**Serine/glycine-depleted versus control diet: sphingolipids in choroid/RPE of wild-type mice**

Adult male wild-type mice were fed either a control amino acid diet or a diet lacking serine and glycine, and the choroid/RPE was analysed with a targeted sphingolipid panel. Serine is the usual substrate of serine palmitoyltransferase, the first enzyme of sphingolipid synthesis. When serine is scarce, the enzyme can use alanine instead and make 1-deoxysphingolipids, which cannot be converted to complex sphingolipids or degraded by the canonical route.

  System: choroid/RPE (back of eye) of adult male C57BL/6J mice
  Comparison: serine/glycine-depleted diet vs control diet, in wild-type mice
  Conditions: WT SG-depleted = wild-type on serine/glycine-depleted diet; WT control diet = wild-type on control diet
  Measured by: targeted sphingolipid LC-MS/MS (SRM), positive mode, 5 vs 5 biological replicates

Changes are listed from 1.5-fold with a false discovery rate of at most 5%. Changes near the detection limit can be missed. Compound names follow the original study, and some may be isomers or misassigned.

Of 41 compounds tested, 4 were higher and none lower in “WT SG-depleted” than in “WT control diet”.

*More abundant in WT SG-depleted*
Cer 18:0;O/18:0: 3.6-fold, q=7e-08; Cer 18:0;O/20:0: 3.6-fold, q=3e-08; Cer 18:0;O/22:0: 3.5-fold, q=7e-08; 1-Deoxysphinganine: 3.1-fold, q=2e-08.

Every species that rose is a deoxysphingolipid: 1-deoxysphinganine and the 1-deoxydihydroceramides with 18:0, 20:0 and 22:0 acyl chains. This fits serine palmitoyltransferase switching to alanine when dietary serine is withdrawn.